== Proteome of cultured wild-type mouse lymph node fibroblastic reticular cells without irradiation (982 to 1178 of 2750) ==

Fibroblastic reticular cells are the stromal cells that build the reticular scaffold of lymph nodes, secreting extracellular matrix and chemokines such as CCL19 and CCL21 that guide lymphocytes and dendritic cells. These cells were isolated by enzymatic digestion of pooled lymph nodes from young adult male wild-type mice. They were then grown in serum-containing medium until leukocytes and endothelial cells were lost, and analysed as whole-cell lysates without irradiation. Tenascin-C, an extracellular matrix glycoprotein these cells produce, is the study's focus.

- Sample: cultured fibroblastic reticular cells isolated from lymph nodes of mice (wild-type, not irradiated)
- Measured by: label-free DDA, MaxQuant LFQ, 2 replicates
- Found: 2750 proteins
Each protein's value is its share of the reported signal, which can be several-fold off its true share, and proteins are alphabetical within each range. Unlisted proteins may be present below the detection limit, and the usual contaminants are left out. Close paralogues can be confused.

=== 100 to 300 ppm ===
Gene	Name
Ano10	Anoctamin-10
Atp5f1d	ATP synthase F(1) complex subunit delta, mitochondrial
Caprin1	Caprin-1
Ccdc47	PAT complex subunit CCDC47
Ccn2	CCN family member 2
Cdc37	Hsp90 co-chaperone Cdc37
Col15a1	Collagen alpha-1(XV) chain
Dkc1	H/ACA ribonucleoprotein complex subunit DKC1
Dnaja1	DnaJ homolog subfamily A member 1
Dpp7	Dipeptidyl peptidase 2
Erap1	Endoplasmic reticulum aminopeptidase 1
Ermp1	Endoplasmic reticulum metallopeptidase 1
Fkbp2	Peptidyl-prolyl cis-trans isomerase FKBP2
Galk1	Galactokinase
Glmp	Glycosylated lysosomal membrane protein
Jak1	Tyrosine-protein kinase JAK1
Kdsr	3-ketodihydrosphingosine reductase
Mapk3	Mitogen-activated protein kinase 3
Naca	Nascent polypeptide-associated complex subunit alpha
Nudt21	Cleavage and polyadenylation specificity factor subunit 5
Otub1	Ubiquitin thioesterase OTUB1
Poglut3	Protein O-glucosyltransferase 3
Psmb3	Proteasome subunit beta type-3
Puf60	Poly(U)-binding-splicing factor PUF60
Rab9a	Ras-related protein Rab-9A
Stat3	Signal transducer and activator of transcription 3
Timm50	Mitochondrial import inner membrane translocase subunit TIM50
Tspan3	Tetraspanin-3
Usp14	Ubiquitin carboxyl-terminal hydrolase 14

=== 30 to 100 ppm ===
Gene name	Protein name
Aaas	Aladin
Abce1	ATP-binding cassette sub-family E member 1
Acot13	Acyl-coenzyme A thioesterase 13
Actr1b	Beta-centractin
Adh5	Alcohol dehydrogenase class-3
Adsl	Adenylosuccinate lyase
Aga	N(4)-(beta-N-acetylglucosaminyl)-L-asparaginase
Agk	Acylglycerol kinase, mitochondrial
Agps	Alkyldihydroxyacetonephosphate synthase, peroxisomal
Ahsa1	Activator of 90 kDa heat shock protein ATPase homolog 1
Akap12	A-kinase anchor protein 12
Aldh4a1	Delta-1-pyrroline-5-carboxylate dehydrogenase, mitochondrial
Antxr1	Anthrax toxin receptor 1
Ap1g1	AP-1 complex subunit gamma-1
Ap3b1	AP-3 complex subunit beta-1
Apeh	Acylamino-acid-releasing enzyme
Apex1	DNA repair nuclease/redox regulator APEX1
Apmap	Adipocyte plasma membrane-associated protein
Arl8a	ADP-ribosylation factor-like protein 8A
Arsb	Arylsulfatase B
Atp13a1	Endoplasmic reticulum transmembrane helix translocase
Atp1b3	Sodium/potassium-transporting ATPase subunit beta-3
Atp5mg	ATP synthase F(0) complex subunit g, mitochondrial
Atp6ap1	V-type proton ATPase subunit S1
Atp6v1e1	V-type proton ATPase subunit E 1
Bin1	Myc box-dependent-interacting protein 1
C1s1/C1s2	Complement C1s-1 subcomponent
Cad	Multifunctional protein CAD
Cbr1	Carbonyl reductase [NADPH] 1
Cd44	CD44 antigen
Cd47	Leukocyte surface antigen CD47
Col4a1	Collagen alpha-1(IV) chain
Cops2	COP9 signalosome complex subunit 2
Cpne3	Copine-3
Csde1	Cold shock domain-containing protein E1
Dag1	Dystroglycan 1
Dctn1	Dynactin subunit 1
Decr1	2,4-dienoyl-CoA reductase [(3E)-enoyl-CoA-producing], mitochondrial
Dhcr24	Delta(24)-sterol reductase
Dhrs7	Dehydrogenase/reductase SDR family member 7
Dpp3	Dipeptidyl peptidase 3
Dync1i2	Cytoplasmic dynein 1 intermediate chain 2
Eif4b	Eukaryotic translation initiation factor 4B
Eif4g1	Eukaryotic translation initiation factor 4 gamma 1
Eif5	Eukaryotic translation initiation factor 5
Eif5b	Eukaryotic translation initiation factor 5B
Eif6	Eukaryotic translation initiation factor 6
Elob	Elongin-B
Etfdh	Electron transfer flavoprotein-ubiquinone oxidoreductase, mitochondrial
Fabp5	Fatty acid-binding protein 5
Fah	Fumarylacetoacetase
FAM120A	Constitutive coactivator of PPAR-gamma-like protein 1
Fam162a	Protein FAM162A
Farsa	Phenylalanine--tRNA ligase alpha subunit
Fblim1	Filamin-binding LIM protein 1
Fcgrt	IgG receptor FcRn large subunit p51
Fhl1	Four and a half LIM domains protein 1
Fkbp11	Peptidyl-prolyl cis-trans isomerase FKBP11
G3bp2	Ras GTPase-activating protein-binding protein 2
Gart	Trifunctional purine biosynthetic protein adenosine-3
Gatd3	Glutamine amidotransferase-like class 1 domain-containing protein 3, mitochondrial
Gfm1	Elongation factor G, mitochondrial
Ggcx	Vitamin K-dependent gamma-carboxylase
Gla	Alpha-galactosidase A
Glg1	Golgi apparatus protein 1
Gmds	GDP-mannose 4,6 dehydratase
Gng12	Guanine nucleotide-binding protein G(I)/G(S)/G(O) subunit gamma-12
Golt1b	Vesicle transport protein GOT1B
Gorasp2	Golgi reassembly-stacking protein 2
Gpc6	Glypican-6
Gstm1	Glutathione S-transferase Mu 1
H2-D1/H2-L	H-2 class I histocompatibility antigen, D-B alpha chain
Hars1	Histidine--tRNA ligase, cytoplasmic
Hmox2	Heme oxygenase 2
Hnrnpul1	Heterogeneous nuclear ribonucleoprotein U-like protein 1
Idi1	Isopentenyl-diphosphate Delta-isomerase 1
Igf2r	Cation-independent mannose-6-phosphate receptor
Ipo4	Importin-4
Kank2	KN motif and ankyrin repeat domain-containing protein 2
Kdelr3	ER lumen protein-retaining receptor 3
Lamtor1	Ragulator complex protein LAMTOR1
Lamtor3	Ragulator complex protein LAMTOR3
Lbr	Delta(14)-sterol reductase LBR
Lims1	LIM and senescent cell antigen-like-containing domain protein 1
Lpcat3	Lysophospholipid acyltransferase 5
M6pr	Cation-dependent mannose-6-phosphate receptor
Map4	Microtubule-associated protein 4
Mat2a	S-adenosylmethionine synthase isoform type-2
Mfsd10	Major facilitator superfamily domain-containing protein 10
Mmp11	Stromelysin-3
Mogs	Mannosyl-oligosaccharide glucosidase
Mprip	Myosin phosphatase Rho-interacting protein
Mtatp8	ATP synthase F(0) complex subunit 8
Mxra8	Matrix remodeling-associated protein 8
Myef2	Myelin expression factor 2
Naga	Alpha-N-acetylgalactosaminidase
Ncam1	Neural cell adhesion molecule 1
Nckap1	Nck-associated protein 1
Ndufb4	NADH dehydrogenase [ubiquinone] 1 beta subcomplex subunit 4
Ndufs7	NADH dehydrogenase [ubiquinone] iron-sulfur protein 7, mitochondrial
Ndufv2	NADH dehydrogenase [ubiquinone] flavoprotein 2, mitochondrial
Nln	Neurolysin, mitochondrial
Nptn	Neuroplastin
Nup155	Nuclear pore complex protein Nup155
Nup93	Nuclear pore complex protein Nup93
P10404	MLV-related proviral Env polyprotein
P2rx4	P2X purinoceptor 4
Pcca	Propionyl-CoA carboxylase alpha chain, mitochondrial
Pccb	Propionyl-CoA carboxylase beta chain, mitochondrial
Pcdhga4	Protocadherin gamma-A4
Pcyox1l	Prenylcysteine oxidase 1-like
Pfkp	ATP-dependent 6-phosphofructokinase, platelet type
Pgls	6-phosphogluconolactonase
Pgrmc2	Membrane-associated progesterone receptor component 2
Pigt	GPI-anchor transamidase component PIGT
Plscr3	Phospholipid scramblase 3
Pmpca	Mitochondrial-processing peptidase subunit alpha
Pon2	Serum paraoxonase/arylesterase 2
Ppp2r2a	Serine/threonine-protein phosphatase 2A 55 kDa regulatory subunit B alpha isoform
Prkaca	cAMP-dependent protein kinase catalytic subunit alpha
Prrc1	Protein PRRC1
Ptgr3	Prostaglandin reductase-3
Pycr2	Pyrroline-5-carboxylate reductase 2
Rab21	Ras-related protein Rab-21
Rab8a	Ras-related protein Rab-8A
Rala	Ras-related protein Ral-A
Rap1b	Ras-related protein Rap-1b
Rbbp4	Histone-binding protein RBBP4
Rbbp7	Histone-binding protein RBBP7
Rbm39	RNA-binding protein 39
Rdh11	Retinol dehydrogenase 11
Renbp	N-acylglucosamine 2-epimerase
Rftn1	Raftlin
Rpl29	Large ribosomal subunit protein eL29
Rpl36a	Large ribosomal subunit protein eL42
Rps12	Small ribosomal subunit protein eS12
Rraga/Rragb	Ras-related GTP-binding protein A
Rragc/Rragd	Ras-related GTP-binding protein C
S100a6	Protein S100-A6
Scyl1	N-terminal kinase-like protein
Sec11a	Signal peptidase complex catalytic subunit SEC11A
Sec13	Protein SEC13 homolog
Sec23ip	SEC23-interacting protein
Sec62	Translocation protein SEC62
Sel1l	Protein sel-1 homolog 1
Sf3a3	Splicing factor 3A subunit 3
Slc29a1	Equilibrative nucleoside transporter 1
Snrnp70	U1 small nuclear ribonucleoprotein 70 kDa
Sntb2	Beta-2-syntrophin
Snx3	Sorting nexin-3
Spcs2	Signal peptidase complex subunit 2
Sqle	Squalene monooxygenase
Srsf6	Serine/arginine-rich splicing factor 6
Srsf7	Serine/arginine-rich splicing factor 7
Ssrp1	FACT complex subunit SSRP1
Steap3	Metalloreductase STEAP3
Tbl2	Transducin beta-like protein 2
Tfrc	Transferrin receptor protein 1
Timp2	Metalloproteinase inhibitor 2
Timp3	Metalloproteinase inhibitor 3
Tor1b	Torsin-1B
Ube2l3	Ubiquitin-conjugating enzyme E2 L3
Uqcrfs1	Cytochrome b-c1 complex subunit Rieske, mitochondrial
Vasp	Vasodilator-stimulated phosphoprotein
Vmp1	Vacuole membrane protein 1
Vps29	Vacuolar protein sorting-associated protein 29
Vwa8	von Willebrand factor A domain-containing protein 8
Xdh	Xanthine dehydrogenase/oxidase